Small ribosomal subunit protein uS3 (rpsC) in Flavobacterium johnsoniae

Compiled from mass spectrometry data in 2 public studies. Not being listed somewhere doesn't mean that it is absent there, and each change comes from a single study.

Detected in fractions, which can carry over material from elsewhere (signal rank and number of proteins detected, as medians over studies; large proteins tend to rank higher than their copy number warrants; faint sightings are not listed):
* cultured cells, membranes [no. 92 of 1700 (2 studies, 36 to 150)]
* cultured cells, soluble fraction [no. 190 of 2400 (1 study)]
* cultured cells, culture medium [no. 210 of 1200 (1 study)]